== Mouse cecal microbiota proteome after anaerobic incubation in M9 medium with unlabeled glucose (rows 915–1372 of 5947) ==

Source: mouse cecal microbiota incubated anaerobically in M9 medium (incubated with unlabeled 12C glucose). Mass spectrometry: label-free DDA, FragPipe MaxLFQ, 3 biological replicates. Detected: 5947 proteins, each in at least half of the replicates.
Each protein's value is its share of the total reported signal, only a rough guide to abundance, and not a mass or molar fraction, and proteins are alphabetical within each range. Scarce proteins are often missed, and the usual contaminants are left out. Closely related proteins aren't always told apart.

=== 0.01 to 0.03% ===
Actin, cytoplasmic 1 (Actb)
Carbonic anhydrase 1 (Ca1)
Scavenger receptor cysteine-rich domain-containing protein DMBT1 (Dmbt1)
60 kDa chaperonin (MGYG000321731_04116)
Outer membrane porin protein (MGYG000321736_01901)
Propionyl-CoA carboxylase beta chain (MGYG000321766_01796)
hypothetical protein (MGYG000321791_03690)
S-adenosylmethionine synthase (MGYG000321809_04807)
Elongation factor Tu (MGYG000321810_02765)
Flagellin (MGYG000321856_02328)
Pyruvate, phosphate dikinase (MGYG000321856_03137)
Glyceraldehyde-3-phosphate dehydrogenase A (MGYG000321863_00384)
50S ribosomal protein L7/L12 (MGYG000321866_02140)
Reverse rubrerythrin-1 (MGYG000321963_00130)
50S ribosomal protein L23 (MGYG000321982_01593)
hypothetical protein (MGYG000321992_00579)
30S ribosomal protein S5 (MGYG000321992_02586)
50S ribosomal protein L11 (MGYG000322048_01595)
General stress protein CTC (MGYG000322053_01523)
30S ribosomal protein S3 (MGYG000322055_03239)
50S ribosomal protein L23 (MGYG000322062_01213)
Caffeyl-CoA reductase-Etf complex subunit CarE (MGYG000322062_02218)
Elongation factor Tu (MGYG000322062_02715)
30S ribosomal protein S11 (MGYG000322096_02213)
Chaperone protein DnaK (MGYG000322100_00101)
Elongation factor Tu (MGYG000322139_00393)
Fused isobutyryl-CoA mutase (MGYG000322140_01518)
30S ribosomal protein S7 (MGYG000322182_00847)
50S ribosomal protein L23 (MGYG000322193_02750)
putative transcriptional regulatory protein (MGYG000322216_00442)
30S ribosomal protein S7 (MGYG000322238_02115)
Pyrophosphate--fructose 6-phosphate 1-phosphotransferase (MGYG000322294_03507)
Glutamate synthase (MGYG000322353_01158)
hypothetical protein (MGYG000322357_01182)
Pyruvate, phosphate dikinase (MGYG000322444_01085)
Elongation factor G (MGYG000322458_02205)
Chaperone protein DnaK (MGYG000322486_00289)
50S ribosomal protein L5 (MGYG000322498_02531)
Fructosamine deglycase FrlB (MGYG000322648_02841)
hypothetical protein (MGYG000322653_01449)
Myo-inositol 2-dehydrogenase (MGYG000322709_01737)
Phosphoserine aminotransferase (MGYG000322731_01905)
DNA-directed RNA polymerase subunit alpha (MGYG000322786_01383)
Elongation factor Tu (MGYG000322872_01641)
60 kDa chaperonin (MGYG000322929_00548)
hypothetical protein (MGYG000322934_01708)
O-acetylserine sulfhydrylase (MGYG000322978_00375)
DNA-directed RNA polymerase subunit beta' (MGYG000323069_02133)
Anthranilate synthase component 2 (MGYG000323086_00760)
dTDP-4-dehydrorhamnose reductase (MGYG000323086_01688)
Pyruvate, phosphate dikinase (MGYG000323179_00775)
hypothetical protein (MGYG000323203_00511)
hypothetical protein (MGYG000323203_01213)
Phosphoglucomutase (MGYG000323236_01342)
Ribosomal large subunit pseudouridine synthase B (MGYG000323236_01475)
hypothetical protein (MGYG000323315_03006)
Pyruvate:ferredoxin oxidoreductase (MGYG000323316_00987)
S-adenosylmethionine synthase (MGYG000323431_00220)
GDP-mannose 4,6-dehydratase (MGYG000323431_01689)
30S ribosomal protein S10 (MGYG000323434_00349)
hypothetical protein (MGYG000323440_00780)
Glutamine synthetase (MGYG000323521_01797)
3-isopropylmalate dehydratase large subunit (MGYG000323576_00438)
hypothetical protein (MGYG000323576_01409)
NADP-specific glutamate dehydrogenase (MGYG000323744_01051)
Glucose/galactose-binding lipoprotein (MGYG000323768_00887)
Pyrophosphate--fructose 6-phosphate 1-phosphotransferase (MGYG000323785_00388)
Elongation factor G (MGYG000323861_01657)
Glyceraldehyde-3-phosphate dehydrogenase (MGYG000323940_01549)
Aspartyl/glutamyl-tRNA(Asn/Gln) amidotransferase subunit B (MGYG000323998_00411)
Phosphoserine aminotransferase (MGYG000324111_01700)
PTS system glucose-specific EIICBA component (MGYG000324138_01165)
PTS system mannose-specific EIID component (MGYG000324335_01268)
hypothetical protein (MGYG000324391_02596)
hypothetical protein (MGYG000324422_00241)
Outer membrane protein 40 (MGYG000324440_01159)
3-isopropylmalate dehydratase large subunit (MGYG000324474_01873)
Isoleucine--tRNA ligase (MGYG000324474_02574)
30S ribosomal protein S20 (MGYG000324541_01804)
DNA-directed RNA polymerase subunit beta' (MGYG000324547_01845)
hypothetical protein (MGYG000324685_00198)
Oligosaccharides import ATP-binding protein MsmX (MGYG000324817_01762)
Elongation factor P (MGYG000324875_00348)
Elongation factor Tu (MGYG000325054_00262)
50S ribosomal protein L1 (MGYG000325076_01304)
Acetolactate synthase isozyme 3 large subunit (MGYG000325108_00782)
High molecular weight rubredoxin (MGYG000325108_01888)
Translation initiation factor IF-2 (MGYG000325182_00660)
hypothetical protein (MGYG000325182_00865)
Hydroxypyruvate reductase (MGYG000325297_01181)
UDP-3-O-acyl-N-acetylglucosamine deacetylase (MGYG000325315_00997)
Purine nucleoside phosphorylase 1 (MGYG000325346_00153)
50S ribosomal protein L19 (MGYG000325351_02010)
50S ribosomal protein L18 (MGYG000325374_01854)
Malate dehydrogenase (MGYG000325382_01318)
ATP-dependent Clp protease ATP-binding subunit ClpX (MGYG000325389_00295)
Elongation factor Tu (MGYG000325415_01474)
Pyruvate, phosphate dikinase (MGYG000325442_00006)
3-isopropylmalate dehydratase large subunit (MGYG000325442_00920)
50S ribosomal protein L21 (MGYG000325442_01264)
Glucokinase (MGYG000325442_01294)
60 kDa chaperonin (MGYG000325457_00166)
Acetyl-CoA acetyltransferase (MGYG000325484_03468)
hypothetical protein (MGYG000325622_00103)
3-oxoacyl-[acyl-carrier-protein] synthase 2 (MGYG000325666_02266)
Glutamine synthetase (MGYG000325669_00467)
3-oxoacyl-[acyl-carrier-protein] reductase FabG (MGYG000325701_02007)
Reverse rubrerythrin-1 (MGYG000325859_00446)
hypothetical protein (MGYG000325859_03022)
Phosphoglycerate kinase (MGYG000325934_03170)
Membrane lipoprotein TmpC (MGYG000326038_00064)
ATP synthase subunit alpha (MGYG000326079_00318)
30S ribosomal protein S9 (MGYG000326102_01488)
10 kDa chaperonin (MGYG000326231_00643)
hypothetical protein (MGYG000326246_00392)
50S ribosomal protein L14 (MGYG000326308_00262)
ATP synthase subunit a (MGYG000326362_01918)
TonB-dependent receptor P3 (MGYG000326365_00240)
Flagellin B (MGYG000326434_00483)
Acetate kinase (MGYG000326448_00020)
DNA-directed RNA polymerase subunit beta (MGYG000326778_00202)
D-galactose-binding periplasmic protein (MGYG000326778_00503)
putative M18 family aminopeptidase 2 (MGYG000326778_01962)
Tryptophan synthase beta chain (MGYG000326988_03242)
Flagellin (MGYG000327026_01297)
hypothetical protein (MGYG000327170_01429)
General stress protein CTC (MGYG000327170_01902)
Hydroxypyruvate reductase (MGYG000327204_02092)
Glycine cleavage system H protein (MGYG000327259_00183)
Phosphoenolpyruvate carboxykinase (ATP) (MGYG000327273_02117)
50S ribosomal protein L19 (MGYG000327302_01924)
Phosphoglucosamine mutase (MGYG000327547_03397)
Cell division protein FtsA (MGYG000327779_01014)
Formate acetyltransferase (MGYG000327806_00356)
NADP-specific glutamate dehydrogenase (MGYG000327979_01716)
30S ribosomal protein S16 (MGYG000327979_02447)
50S ribosomal protein L20 (MGYG000327995_02346)
3-dehydroquinate synthase (MGYG000328021_03071)
Reverse rubrerythrin-1 (MGYG000328121_01259)
30S ribosomal protein S4 (MGYG000328288_00832)
Inosine-5'-monophosphate dehydrogenase (MGYG000328421_00358)
hypothetical protein (MGYG000328519_01442)
Acyl-CoA dehydrogenase, short-chain specific (MGYG000328544_00945)
Elongation factor G (MGYG000328544_01283)
30S ribosomal protein S13 (MGYG000328558_01287)
Elongation factor Tu (MGYG000328711_01312)
D-galactose-binding periplasmic protein (MGYG000328802_00445)
Curved DNA-binding protein (MGYG000328851_00386)
Glyceraldehyde-3-phosphate dehydrogenase A (MGYG000328894_00250)
30S ribosomal protein S11 (MGYG000328926_01084)
30S ribosomal protein S12 (MGYG000328940_02063)
Glutamine-binding periplasmic protein (MGYG000329014_02400)
30S ribosomal protein S10 (MGYG000329124_00455)
50S ribosomal protein L18 (MGYG000329183_01824)
Caffeyl-CoA reductase-Etf complex subunit CarE (MGYG000329214_00241)
Formate--tetrahydrofolate ligase (MGYG000329219_00776)
Fructose-bisphosphate aldolase (MGYG000329290_02151)
Caffeyl-CoA reductase-Etf complex subunit CarD (MGYG000329300_00708)
50S ribosomal protein L19 (MGYG000329571_00246)
D-galactose-binding periplasmic protein (MGYG000329716_01544)
NADP-specific glutamate dehydrogenase (MGYG000329747_02481)
Enolase (MGYG000329764_02415)
hypothetical protein (MGYG000329828_01757)
hypothetical protein (MGYG000330054_02135)
Carbon monoxide dehydrogenase/acetyl-CoA synthase subunit alpha (MGYG000330248_02952)
Anthranilate synthase component 1 (MGYG000330324_02525)
Methionine--tRNA ligase (MGYG000330344_01021)
Pyruvate, phosphate dikinase (MGYG000330389_02004)
30S ribosomal protein S13 (MGYG000330486_01195)
Pyruvate:ferredoxin oxidoreductase (MGYG000330494_00809)
Acyl-CoA dehydrogenase, short-chain specific (MGYG000330662_00906)
hypothetical protein (MGYG000330780_01000)
Propionyl-CoA carboxylase beta chain (MGYG000330780_01046)
Crotonobetainyl-CoA reductase (MGYG000330807_00066)
ATP-dependent Clp protease ATP-binding subunit ClpC (MGYG000331030_00690)
Fumarate reductase flavoprotein subunit (MGYG000331168_00153)
hypothetical protein (MGYG000331201_00182)
Lactose-binding protein (MGYG000331201_00355)
Serine hydroxymethyltransferase (MGYG000331201_01248)
Protein translocase subunit SecA (MGYG000331201_02498)
Glutamine--tRNA ligase (MGYG000331224_00323)
Short-chain-enoyl-CoA hydratase (MGYG000331263_02682)
Argininosuccinate synthase (MGYG000331313_00622)
50S ribosomal protein L23 (MGYG000331608_01313)
hypothetical protein (MGYG000331711_01630)
hypothetical protein (MGYG000331717_02274)
ATP-dependent zinc metalloprotease FtsH (MGYG000331804_02310)
Methionine--tRNA ligase (MGYG000331866_01736)
Glyceraldehyde-3-phosphate dehydrogenase (MGYG000332005_00226)
50S ribosomal protein L18 (MGYG000332211_00191)
putative branched-chain-amino-acid aminotransferase (MGYG000332227_00289)
hypothetical protein (MGYG000332227_00388)
Uracil phosphoribosyltransferase (MGYG000332227_01479)
NAD-specific glutamate dehydrogenase (MGYG000332296_02654)
Acetyl-CoA acetyltransferase (MGYG000332536_02080)
Outer membrane protein 40 (MGYG000333126_00356)
Branched-chain-amino-acid aminotransferase (MGYG000333347_01910)
50S ribosomal protein L19 (MGYG000333663_01572)
Methionine synthase (MGYG000333761_01753)
Serine--tRNA ligase (MGYG000334021_00345)
hypothetical protein (MGYG000334182_00506)
Imidazole glycerol phosphate synthase subunit HisH (MGYG000334220_00022)
2-oxoglutarate carboxylase large subunit (MGYG000334954_00253)
Caffeyl-CoA reductase-Etf complex subunit CarE (MGYG000335004_01829)
30S ribosomal protein S5 (MGYG000335165_01500)
hypothetical protein (MGYG000335673_00035)
hypothetical protein (MGYG000336164_01553)
Ketol-acid reductoisomerase (NAD(+)) (MGYG000336404_00143)
Caffeyl-CoA reductase-Etf complex subunit CarE (MGYG000336525_00305)
putative nicotinate-nucleotide pyrophosphorylase [carboxylating] (MGYG000337415_02198)
MGYG000337415_02557
Na(+)-translocating NADH-quinone reductase subunit F (MGYG000337698_00030)
Inosine-5'-monophosphate dehydrogenase (MGYG000337883_02069)
Phosphoglycerate kinase (MGYG000338133_02410)
Chaperone protein DnaK (MGYG000338626_00246)
DNA-binding protein HU (MGYG000339502_00547)
hypothetical protein (MGYG000340547_00312)
Chaperone protein DnaK (MGYG000340547_02061)
Phosphoglucosamine mutase (MGYG000340547_02306)
hypothetical protein (MGYG000340968_01305)
Chemotaxis protein CheV (MGYG000341577_01750)
Diacetylchitobiose uptake system permease protein NgcG (MGYG000341577_02275)
Acyl-[acyl-carrier-protein]--UDP-N-acetylglucosamine O-acyltransferase (MGYG000342015_01996)
30S ribosomal protein S4 (MGYG000342377_00440)
Glucose-6-phosphate isomerase (MGYG000342900_01375)
L-lactate dehydrogenase (MGYG000343033_01647)
Translation initiation factor IF-3 (MGYG000343147_01760)
Mannitol-1-phosphate 5-dehydrogenase (MGYG000343149_03153)
50S ribosomal protein L17 (MGYG000343584_00693)
5-methyltetrahydrofolate:corrinoid/iron-sulfur protein co-methyltransferase (MGYG000344074_00904)
Formate--tetrahydrofolate ligase (MGYG000344211_01394)
hypothetical protein (MGYG000344949_00016)
Phosphoglycerate kinase (MGYG000345340_00462)
ATP-dependent 6-phosphofructokinase 1 (MGYG000345803_01298)
Orotate phosphoribosyltransferase (MGYG000345803_01729)
Tryptophan synthase beta chain (MGYG000346396_01709)
Arginine--tRNA ligase (MGYG000346396_02823)
60 kDa chaperonin (MGYG000346858_00510)
Aldehyde-alcohol dehydrogenase (MGYG000347015_02324)
Peptidase T (MGYG000347800_02325)
30S ribosomal protein S5 (MGYG000347804_00550)
Dihydroxy-acid dehydratase (MGYG000348242_01061)
hypothetical protein (MGYG000348504_01601)
50S ribosomal protein L7/L12 (MGYG000349085_01023)
hypothetical protein (MGYG000349276_02394)
Glucose-1-phosphate adenylyltransferase (MGYG000349428_02034)
2-oxoglutarate oxidoreductase subunit KorA (MGYG000349595_00142)
50S ribosomal protein L16 (MGYG000349641_00564)
Adenylate kinase (MGYG000350222_00509)
Glutamine synthetase (MGYG000350222_01262)
Malate dehydrogenase (MGYG000350284_01413)
Inosine-5'-monophosphate dehydrogenase (MGYG000350310_00674)
Proline--tRNA ligase (MGYG000350310_00922)
Phosphoglycerate kinase (MGYG000351199_01319)
Histidinol dehydrogenase (MGYG000351476_02127)
30S ribosomal protein S12 (MGYG000352586_01290)
hypothetical protein (MGYG000352894_01096)
hypothetical protein (MGYG000353870_01218)
Caffeyl-CoA reductase-Etf complex subunit CarE (MGYG000354666_01583)
8-amino-7-oxononanoate synthase (MGYG000355100_00061)
Anthranilate phosphoribosyltransferase 2 (MGYG000355100_00383)
O-acetyl-L-homoserine sulfhydrylase (MGYG000355178_02384)
Flavo-diiron protein FprA1 (MGYG000356238_00466)
NADH-quinone oxidoreductase subunit 6 (MGYG000356465_01703)
5-dehydro-2-deoxygluconokinase (MGYG000356465_02434)
TonB-dependent receptor P26 (MGYG000357747_01778)
GTP pyrophosphokinase (MGYG000358934_02497)
TonB-dependent receptor SusC (MGYG000358990_01372)
Fructose-bisphosphate aldolase (MGYG000359765_00514)
50S ribosomal protein L13 (MGYG000361161_00908)
O-acetyl-L-homoserine sulfhydrylase (MGYG000362006_02639)
putative FKBP-type peptidyl-prolyl cis-trans isomerase FkpA (MGYG000362578_01953)
hypothetical protein (MGYG000362905_01834)
hypothetical protein (MGYG000363626_01150)
Oligosaccharides import ATP-binding protein MsmX (MGYG000363808_02420)
hypothetical protein (MGYG000363891_00585)
Transaldolase (MGYG000364238_01741)
GMP synthase [glutamine-hydrolyzing] (MGYG000364521_01770)
Efflux pump membrane transporter BepE (MGYG000364521_01849)
hypothetical protein (MGYG000364521_01885)
Vitamin B12 import ATP-binding protein BtuD (MGYG000365628_00957)
Chaperone SurA (MGYG000365673_00322)
Pyruvate, phosphate dikinase (MGYG000365860_02108)
Phosphoenolpyruvate carboxykinase (ATP) (MGYG000366333_02494)
Tyrosine--tRNA ligase (MGYG000367011_00205)
hypothetical protein (MGYG000367011_01668)
hypothetical protein (MGYG000367011_02590)
Peptidoglycan-associated lipoprotein (MGYG000367167_01490)
Protein translocase subunit SecA (MGYG000367548_02079)
50S ribosomal protein L6 (MGYG000367709_00775)
Diaminopimelate decarboxylase (MGYG000367911_02905)
hypothetical protein (MGYG000367947_00284)
Transcription elongation factor GreA (MGYG000368306_01369)
Phosphoglycerate kinase (MGYG000368393_02725)
Proline--tRNA ligase (MGYG000368509_00743)
Elongation factor Ts (MGYG000368736_00492)
hypothetical protein (MGYG000368744_00244)
Pyruvate, phosphate dikinase (MGYG000369108_00279)
hypothetical protein (MGYG000369204_00022)
hypothetical protein (MGYG000369814_01684)
hypothetical protein (MGYG000370303_00727)
GDP-mannose 4,6-dehydratase (MGYG000370362_01636)
Phosphoenolpyruvate carboxykinase (ATP) (MGYG000370931_00225)
hypothetical protein (MGYG000371553_00584)
Chaperone protein DnaK (MGYG000372291_01515)
ATP-dependent 6-phosphofructokinase 2 (MGYG000372343_01534)
Glyceraldehyde-3-phosphate dehydrogenase (MGYG000372343_03046)
PTS system glucose-specific EIICBA component (MGYG000373560_01131)
Serine--tRNA ligase (MGYG000373560_02291)
hypothetical protein (MGYG000373652_02216)
Urease accessory protein UreG (MGYG000373910_01003)
Serine hydroxymethyltransferase (MGYG000373910_01824)
Ketol-acid reductoisomerase (NAD(+)) (MGYG000374066_01153)
Methionine import ATP-binding protein MetN (MGYG000374319_01985)
ATP synthase subunit beta (MGYG000374930_02178)
Transcription elongation factor GreA (MGYG000375168_00774)
Threonine--tRNA ligase (MGYG000375168_02054)
50S ribosomal protein L13 (MGYG000375326_01749)
Glutamine synthetase (MGYG000375708_00537)
Phosphoglycerate kinase (MGYG000376333_02647)
Triosephosphate isomerase (MGYG000376407_02042)
Glycogen phosphorylase (MGYG000376713_02346)
Fructokinase (MGYG000376713_03218)
hypothetical protein (MGYG000377029_01584)
Bifunctional protein FolD protein (MGYG000377889_01304)
Tol-Pal system protein TolQ (MGYG000379622_01404)
Glyceraldehyde-3-phosphate dehydrogenase A (MGYG000379713_01015)
Chaperone protein HtpG (MGYG000379898_00153)
Ribose-phosphate pyrophosphokinase (MGYG000379898_00922)
hypothetical protein (MGYG000380719_01197)
Chaperone protein dnaK2 (MGYG000381678_00697)
50S ribosomal protein L10 (MGYG000381803_01793)
Mannitol-1-phosphate 5-dehydrogenase (MGYG000382601_00307)
hypothetical protein (MGYG000382993_02022)
Asparagine--tRNA ligase (MGYG000383148_00226)
Deoxyuridine 5'-triphosphate nucleotidohydrolase (MGYG000383148_02132)
Protein LemA (MGYG000383300_00712)
Pyruvate, phosphate dikinase (MGYG000383475_02734)
hypothetical protein (MGYG000384603_01643)
Aspartate--tRNA ligase (MGYG000385136_01851)
hypothetical protein (MGYG000385186_02413)
50S ribosomal protein L5 (MGYG000385282_02180)
Phosphoglycerate kinase (MGYG000385574_01577)
hypothetical protein (MGYG000385852_03055)
hypothetical protein (MGYG000385947_01049)
hypothetical protein (MGYG000386262_00995)
Formate acetyltransferase (MGYG000386264_01082)
Flavo-diiron protein FprA1 (MGYG000386508_00397)
50S ribosomal protein L7/L12 (MGYG000386675_00279)
3-hydroxybutyryl-CoA dehydrogenase (MGYG000386961_00817)
Translation initiation factor IF-2 (MGYG000387120_01457)
Elongation factor Tu (MGYG000387687_00854)
hypothetical protein (MGYG000388197_00411)
30S ribosomal protein S5 (MGYG000388338_02227)
hypothetical protein (MGYG000388869_00653)
hypothetical protein (MGYG000389556_00383)
30S ribosomal protein S1 (MGYG000389747_02638)
Histidine--tRNA ligase (MGYG000390475_03570)
Fructose-bisphosphate aldolase (MGYG000390488_02885)
hypothetical protein (MGYG000390497_01444)
Tagatose-6-phosphate kinase (MGYG000391305_01728)
Peptidoglycan-associated lipoprotein (MGYG000391547_00747)
hypothetical protein (MGYG000392828_00433)
Methylmalonyl-CoA mutase large subunit (MGYG000393135_01195)
hypothetical protein (MGYG000393345_01974)
hypothetical protein (MGYG000393444_00897)
Phosphoserine aminotransferase (MGYG000393627_00420)
50S ribosomal protein L6 (MGYG000393743_00180)
30S ribosomal protein S11 (MGYG000394808_00832)
Ketol-acid reductoisomerase (NAD(+)) (MGYG000395627_03236)
Pyruvate, phosphate dikinase (MGYG000396016_02451)
Phosphate acetyltransferase (MGYG000396356_00369)
Adenylate kinase (MGYG000396867_01479)
hypothetical protein (MGYG000396873_01288)
50S ribosomal protein L18 (MGYG000396910_00820)
hypothetical protein (MGYG000397533_03812)
Elongation factor Tu (MGYG000397745_00063)
Aldehyde-alcohol dehydrogenase (MGYG000397926_00238)
Elongation factor G 2 (MGYG000398315_01085)
hypothetical protein (MGYG000398408_00437)
Ribosome-binding factor A (MGYG000398499_01703)
Caffeyl-CoA reductase-Etf complex subunit CarE (MGYG000398751_01821)
hypothetical protein (MGYG000399124_01925)
dTDP-4-amino-4,6-dideoxy-D-glucose transaminase (MGYG000399214_00512)
Alanine dehydrogenase 2 (MGYG000399614_02488)
Galactokinase (MGYG000399636_00693)
Isoleucine--tRNA ligase (MGYG000400022_00400)
30S ribosomal protein S4 (MGYG000400026_01884)
30S ribosomal protein S4 (MGYG000401400_01796)
Glutamine--tRNA ligase (MGYG000401673_00139)
Riboflavin synthase (MGYG000401679_01941)
N-acetyl-gamma-glutamyl-phosphate reductase (MGYG000401940_00617)
Elongation factor Tu (MGYG000403431_04036)
Glutamate synthase (MGYG000403643_01665)
hypothetical protein (MGYG000403783_00540)
Glycogen synthase (MGYG000403847_01319)
50S ribosomal protein L24 (MGYG000404129_01393)
Elongation factor G (MGYG000404211_01730)
Reverse rubrerythrin-1 (MGYG000405942_02939)
Methenyltetrahydrofolate cyclohydrolase (MGYG000406724_01392)
Acetate kinase (MGYG000407455_01628)
hypothetical protein (MGYG000407632_01436)
Sugar phosphatase YidA (MGYG000407876_00282)
Argininosuccinate synthase (MGYG000407876_01228)
Pyruvate, phosphate dikinase (MGYG000407876_01895)
Glucokinase (MGYG000408278_01242)
Xanthine phosphoribosyltransferase (MGYG000409071_00772)
Outer membrane protein OprM (MGYG000409109_00354)
hypothetical protein (MGYG000409292_00270)
putative ferredoxin-like protein YdhY (MGYG000410066_01769)
hypothetical protein (MGYG000410215_01485)
Cysteine--tRNA ligase (MGYG000410375_00500)
Elongation factor Ts (MGYG000410430_01753)
hypothetical protein (MGYG000410586_00015)
Glyceraldehyde-3-phosphate dehydrogenase (MGYG000410935_02411)
Chemotaxis protein CheA (MGYG000411104_01071)
60 kDa chaperonin (MGYG000411179_02014)
Urease accessory protein UreE (MGYG000411679_00079)
30S ribosomal protein S9 (MGYG000411679_02030)
Iron-sulfur cluster carrier protein (MGYG000411896_01686)
Protein translocase subunit SecA (MGYG000412059_00742)
hypothetical protein (MGYG000412503_00955)
Methylmalonyl-CoA mutase large subunit (MGYG000413315_00284)
50S ribosomal protein L24 (MGYG000413759_00875)
50S ribosomal protein L2 (MGYG000416377_01194)
Glyceraldehyde-3-phosphate dehydrogenase (MGYG000418075_00615)
Oxaloacetate decarboxylase alpha chain (MGYG000418984_02816)
Beta-glucosidase BoGH3B (MGYG000421786_00347)
Hydroxypyruvate reductase (MGYG000423493_01163)
Cysteine synthase (MGYG000424722_01329)
Protein LemA (MGYG000425193_00388)
hypothetical protein (MGYG000425916_01544)
Meso-diaminopimelate D-dehydrogenase (MGYG000426728_00096)
60 kDa chaperonin (MGYG000427023_02249)
hypothetical protein (MGYG000427194_01457)
hypothetical protein (MGYG000427431_01631)
Glyceraldehyde-3-phosphate dehydrogenase A (MGYG000428412_02522)
3-deoxy-manno-octulosonate cytidylyltransferase (MGYG000428623_01096)
Neutral endopeptidase (MGYG000428721_00534)
Trigger factor (MGYG000428721_01131)
hypothetical protein (MGYG000428813_00892)
Thiol peroxidase (MGYG000429175_00124)
Valine--tRNA ligase (MGYG000429199_02086)
50S ribosomal protein L10 (MGYG000429246_00465)
Tol-Pal system protein TolB (MGYG000429311_02376)
Xylose isomerase (MGYG000429400_00763)
hypothetical protein (MGYG000429400_02127)
hypothetical protein (MGYG000429614_00006)
Oligosaccharides import ATP-binding protein MsmX (MGYG000430084_01748)
Bifunctional chorismate mutase/prephenate dehydratase (MGYG000430095_01652)
Corrinoid adenosyltransferase (MGYG000430193_00644)
Formate dehydrogenase H (MGYG000431576_01617)
NAD(P)-specific glutamate dehydrogenase (MGYG000432130_01941)
MGYG000432281_00424
60 kDa chaperonin (MGYG000432347_02254)
Formate acetyltransferase (MGYG000434265_00269)
30S ribosomal protein S18 (MGYG000434449_00986)
hypothetical protein (MGYG000434449_01438)